Protein content of the cytosolic fraction of unstimulated wild-type mouse bone marrow-derived macrophages (rows 1–199 of 2988)

Bone marrow from the femurs and tibiae of adult wild-type mice was differentiated into macrophages with M-CSF. Unstimulated cells were broken open in hypotonic buffer, nuclei were spun out, and the soluble supernatant left after a 20,000×g spin was taken as the cytosolic fraction.

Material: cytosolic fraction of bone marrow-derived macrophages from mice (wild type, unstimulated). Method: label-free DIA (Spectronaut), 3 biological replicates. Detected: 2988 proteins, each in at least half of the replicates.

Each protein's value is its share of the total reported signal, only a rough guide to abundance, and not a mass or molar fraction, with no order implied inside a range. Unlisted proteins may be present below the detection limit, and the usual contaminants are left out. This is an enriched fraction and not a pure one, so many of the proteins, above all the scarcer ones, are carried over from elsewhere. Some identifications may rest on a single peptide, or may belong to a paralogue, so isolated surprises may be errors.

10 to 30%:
Actb: usual location: cytoplasm and cytoskeleton.

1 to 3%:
Aldoa: usual location: cytoplasm and myofibril; Cfl1: usual location: nucleus and cytoplasm; Ckb: usual location: cytoplasm and cytosol; Eef1a1: usual location: cytoplasm and nucleus; Gapdh: usual location: cytoplasm and cytosol; Hspa8: usual location: cytoplasm and melanosome; Ldha: usual location: cytoplasm; Pfn1: usual location: cytoplasm and cytoskeleton; Pkm: usual location: cytoplasm and nucleus; Prdx1: usual location: cytoplasm.

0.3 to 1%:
Actbl2: usual location: cytoplasm and cytoskeleton; Actg1: usual location: cytoplasm and cytoskeleton; Anxa5; Arhgdia: usual location: cytoplasm; Calm1/Calm2/Calm3: usual location: cytoplasm and cytoskeleton; Cap1: usual location: cell membrane; Capg: usual location: nucleus and cytoplasm; Clic1: usual location: nucleus and cytoplasm; Coro1a: usual location: cytoplasm and cytoskeleton; Cotl1: usual location: cytoplasm and cytoskeleton; Eno1: usual location: cytoplasm and cell membrane; Esd: usual location: cytoplasm and cytoplasmic vesicle; Gsn: usual location: cytoplasm and cytoskeleton; Hsp90ab1: usual location: cytoplasm and melanosome; Lap3: usual location: cytoplasm; Lcp1: usual location: cytoplasm and cytoskeleton; Lgals1: usual location: secreted and extracellular space.
Lgals3: usual location: cytoplasm and nucleus; Nme2: usual location: cytoplasm and cell projection; Pgam1; Pgd: usual location: cytoplasm; Pgk1: usual location: cytoplasm and cytosol; Ppia: usual location: cytoplasm and secreted; Ptma: usual location: nucleus; Ran: usual location: nucleus and cytoplasm; S100a4: usual location: secreted and nucleus; S100a6: usual location: nucleus and cytoplasm; Sod1: usual location: cytoplasm and nucleus; Tagln2; Taldo1: usual location: nucleus and cytoplasm; Tkt; Tpi1: usual location: cytoplasm; Tpm3: usual location: cytoplasm and cytoskeleton; Tuba1a: usual location: cytoplasm and cytoskeleton.
Tubb5: usual location: cytoplasm and cytoskeleton; Txn: usual location: nucleus and cytoplasm; Uba52: usual location: cytoplasm and nucleus; Ywhag: usual location: cytoplasm and cytosol; Ywhah: usual location: cytoplasm; Ywhaz: usual location: cytoplasm and melanosome.

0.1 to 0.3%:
Acot7: usual location: cytoplasm and cytosol; Actn1: usual location: cytoplasm and cytoskeleton; Akr1a1: usual location: cytoplasm and cytosol; Akr1b1: usual location: cytoplasm; Anxa1: usual location: nucleus and cytoplasm; Anxa3; Aprt: usual location: cytoplasm; Arhgdib: usual location: cytoplasm and cytosol; Atic: usual location: cytoplasm and cytosol; Atp6v1a: usual location: cytoplasm and cytosol; Basp1: usual location: cell membrane and cell projection; Blvra: usual location: cytoplasm and cytosol; Blvrb: usual location: cytoplasm; Calr: usual location: endoplasmic reticulum and cytoplasm; Capza1: usual location: cytoplasm and cytoskeleton; Capzb: usual location: cytoplasm and cytoskeleton; Cdc42: usual location: cell membrane and midbody.
Cndp2: usual location: cytoplasm; Crip1; Cstb: usual location: cytoplasm; Cyrib: usual location: membrane and mitochondrion; Dab2: usual location: cytoplasmic vesicle and clathrin-coated vesicle membrane; Dpysl2: usual location: cytoplasm and cytosol; Eef1g; Eef2: usual location: cytoplasm and nucleus; Efhd2: usual location: membrane raft; Eif4a1: usual location: cytoplasm and perinuclear region; Fabp5: usual location: cytoplasm and nucleus; Fkbp1a: usual location: cytoplasm and cytosol; Fth1: usual location: cytoplasm and cytoplasmic vesicle; Ftl1: usual location: cytoplasm and cytoplasmic vesicle; G6pdx: usual location: cytoplasm and cytosol; Gdi2: usual location: cytoplasm and membrane; Gpi: usual location: cytoplasm and secreted.
Gsto1: usual location: cytoplasm and cytosol; Hcls1: usual location: mitochondrion; Hint1: usual location: cytoplasm and nucleus; Hprt1: usual location: cytoplasm; Hsp90aa1: usual location: nucleus and cytoplasm; Hspa1b/Hspa1a: usual location: cytoplasm and cytoskeleton; Hspa4: usual location: cytoplasm; Ireb2: usual location: cytoplasm; Lasp1: usual location: cytoplasm and cell cortex; Lsp1: usual location: cell membrane; Marcks: usual location: cell membrane and cytoplasm; Mdh1: usual location: cytoplasm and cytosol; Msn: usual location: cell membrane and cytoplasm; Myh9: usual location: cytoplasm and cytoskeleton; Myl12b; Myl6; Nap1l1: usual location: nucleus and cytoplasm.
Nme1: usual location: cytoplasm and nucleus; Pcbp1: usual location: nucleus and cytoplasm; Pcna: usual location: nucleus; Pdia3: usual location: endoplasmic reticulum and melanosome; Pebp1: usual location: cytoplasm; Pir: usual location: nucleus and cytoplasm; Pnp: usual location: cytoplasm; Ppp2ca: usual location: cytoplasm and nucleus; Prdx2: usual location: cytoplasm; Prdx5: usual location: mitochondrion and cytoplasm; Prdx6: usual location: cytoplasm and lysosome; Psma4: usual location: cytoplasm and nucleus; Psma7: usual location: cytoplasm and nucleus; Psmb2: usual location: cytoplasm and nucleus; Psmb6: usual location: cytoplasm and nucleus; Rac1: usual location: cell membrane and melanosome; Rac2: usual location: cytoplasm and membrane.
Ranbp1; Rdx: usual location: cell membrane and cytoplasm; Rnh1: usual location: cytoplasm and nucleus; Rnpep: usual location: secreted; Serpinb6: usual location: cytoplasm; Sh3bgrl: usual location: cytoplasm and cytosol; Sh3bgrl3: usual location: cytoplasm and cytosol; Stmn1: usual location: cytoplasm and cytoskeleton; Tdrd1: usual location: cytoplasm; Tgm2: usual location: cytoplasm and cytosol; Tln1: usual location: cell projection and ruffle membrane; Tpm4: usual location: cytoplasm and cytoskeleton; Tubb2a: usual location: cytoplasm and cytoskeleton; Tubb4b: usual location: cytoplasm and cytoskeleton; Txnrd1: usual location: cytoplasm; Uap1l1; Uba1: usual location: cytoplasm and mitochondrion.
Ube2n: usual location: nucleus and cytoplasm; Ube2v1: usual location: nucleus; Vcp: usual location: cytoplasm and cytosol; Wdr1: usual location: cytoplasm and cytoskeleton; Ywhae: usual location: nucleus and cytoplasm; Ywhaq: usual location: cytoplasm.

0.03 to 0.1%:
Aars1: usual location: cytoplasm and nucleus; Adss2: usual location: cytoplasm and mitochondrion; Ahcy: usual location: cytoplasm and melanosome; Aldh9a1: usual location: cytoplasm and cytosol; Arf1: usual location: Golgi and synapse; Arpc4: usual location: cytoplasm and cytoskeleton; Atp6v1g1: usual location: apical cell membrane; Capza2; Cct8: usual location: cytoplasm and cytoskeleton; Cdc37l1: usual location: cytoplasm; Chaf1a: usual location: nucleus; Cmpk1: usual location: nucleus and cytoplasm; Dstn; Eef1b; Eef1d: usual location: nucleus; Eif4h: usual location: cytoplasm and perinuclear region; Etf1: usual location: cytoplasm; Flna: usual location: cytoplasm and cell cortex; Glrx: usual location: cytoplasm; Got1: usual location: cytoplasm.
Gstm1: usual location: cytoplasm; Hk3; Hsph1: usual location: cytoplasm and nucleus; Idh1: usual location: cytoplasm and cytosol; Iqgap1: usual location: cell membrane and nucleus; Kpnb1: usual location: cytoplasm and nucleus; Mapk3: usual location: cytoplasm and nucleus; Marcksl1: usual location: cytoplasm and cytoskeleton; Mif: usual location: secreted and cytoplasm; Nars1: usual location: cytoplasm; Niban2: usual location: cytoplasm and cytosol; Park7: usual location: cell membrane and cytoplasm; Pbk; Ppp5c: usual location: nucleus and cytoplasm; Prep: usual location: cytoplasm; Psat1; Psma1: usual location: cytoplasm and nucleus; Psma3: usual location: cytoplasm and nucleus; Psma6: usual location: cytoplasm and nucleus; Psmb1: usual location: cytoplasm and nucleus.
Psmb8: usual location: cytoplasm and nucleus; Psme1; Qars1: usual location: cytoplasm and cytosol; Rps9: usual location: cytoplasm and nucleus; Spata7: usual location: cytoplasm and cytoskeleton; Sri: usual location: cytoplasm and sarcoplasmic reticulum membrane; St13: usual location: cytoplasm; Tbcb: usual location: cytoplasm and cytoskeleton; Tmsb10: usual location: cytoplasm and cytoskeleton; Tnnc2; Tpt1: usual location: cytoplasm; Tuba4a: usual location: cytoplasm and cytoskeleton; Ube2l3: usual location: nucleus and cytoplasm; Uchl1: usual location: cytoplasm and endoplasmic reticulum; Vat1: usual location: cytoplasm and mitochondrion; Vwa5a; Ywhab: usual location: cytoplasm and melanosome.

The most abundant proteins are the actin cytoskeleton and its regulators (cofilin, profilin, plastin-2, macrophage-capping protein) together with glycolytic enzymes, the expected makeup of a soluble macrophage fraction. Galectin-3 and the S100-A4 and S100-A6 proteins rank high, in keeping with a macrophage identity.